# Itga9 Integrin subunit alpha 9, Rattus norvegicus

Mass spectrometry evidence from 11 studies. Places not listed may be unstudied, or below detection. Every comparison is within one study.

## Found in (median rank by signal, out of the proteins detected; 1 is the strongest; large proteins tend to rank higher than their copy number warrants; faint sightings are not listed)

- Sertoli cells [no. 390 of 4400 (1 study)]
- cardiomyocytes [no. 1400 of 4700 (2 studies, 1100 to 1700)]
- cardiac fibroblasts [no. 1700 of 2800 (1 study)]
- atrial cardiomyocytes [no. 2300 of 4400 (1 study)]
- heart [no. 2900 of 6700 (1 study)]
- heart left ventricle [no. 2200 of 3300 (1 study)]
- spermatocytes [no. 2500 of 4300 (1 study)]
- lung [no. 3400 of 7600 (2 studies, 3300 to 3500)]
- primitive heart tube [no. 3500 of 7100 (1 study)]

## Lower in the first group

- neonatal rat ventricular myocytes in culture | Tbx18 transduction vs GFP transduction | 1.5x (n=5)

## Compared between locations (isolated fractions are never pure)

- Rattus norvegicus | cardiac fibroblasts vs cardiomyocytes | 1.7x higher (n=3)